## Mesocricetus auratus Mrps11 28S ribosomal protein S11 mitochondrial

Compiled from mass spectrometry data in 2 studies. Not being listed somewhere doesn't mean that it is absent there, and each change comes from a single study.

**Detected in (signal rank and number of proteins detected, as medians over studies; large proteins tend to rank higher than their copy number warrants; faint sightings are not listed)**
inferior colliculus  rank 3000 of 5000 (1 study)
BHK-21 cells  rank 4200 of 7000 (1 study)

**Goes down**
hamster BHK-21 fibroblast cells; 4 °C cold exposure vs 37 °C: 1.3x (n=4)